## G protein subunit beta 2 (GNB2) in Equus caballus

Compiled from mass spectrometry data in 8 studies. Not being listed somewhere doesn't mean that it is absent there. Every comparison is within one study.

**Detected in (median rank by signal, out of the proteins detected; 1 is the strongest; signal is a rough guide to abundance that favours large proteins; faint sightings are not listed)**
  superficial digital flexor tendon [no. 330 of 4600 (1 study)]
  common digital extensor tendon [no. 400 of 3800 (1 study)]
  dental pulp [no. 230 of 880 (1 study)]
  deep digital flexor tendon [no. 580 of 3900 (1 study)]
  articular cartilage [no. 590 of 3000 (1 study)]
  synovial fluid [no. 290 of 670 (1 study)]
  right ventricle [no. 1400 of 4600 (1 study)]
  right atrium [no. 1300 of 3900 (2 studies, 1300 to 1400)]
  left ventricle [no. 1400 of 3600 (2 studies, 1300 to 1500)]
  left atrium [no. 1300 of 3100 (3 studies, 1200 to 1500)]
  myofibroblasts [no. 1600 of 3200 (1 study)]